Title: vag8 (Autotransporter), Bordetella pertussis

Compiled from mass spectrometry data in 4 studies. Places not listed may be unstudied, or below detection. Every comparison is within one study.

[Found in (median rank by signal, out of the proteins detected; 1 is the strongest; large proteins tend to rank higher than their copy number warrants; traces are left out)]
* cultured cells — rank 150 of 1500 (4 studies, 24 to 250)

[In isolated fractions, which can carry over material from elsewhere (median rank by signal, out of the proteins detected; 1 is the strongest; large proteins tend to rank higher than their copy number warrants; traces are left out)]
* cultured cells, culture medium — rank 44 of 710 (1 study)

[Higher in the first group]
* Bordetella pertussis Tohama I cultured in Steiner-Scholte medium; iron-depleted vs iron-replete medium, wild type: 2.1-fold (n=4)

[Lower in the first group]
* Bordetella pertussis Tohama I bacterial cells grown in Stainer-Scholte medium; JN1 rplN 5'-UTR mutant vs wild type: 9.6-fold (n=3)
* TCA-precipitated culture supernatant of Bordetella pertussis Tohama I grown in Stainer-Scholte medium; JN1 rplN 5'-UTR mutant vs wild type: 120-fold (n=3)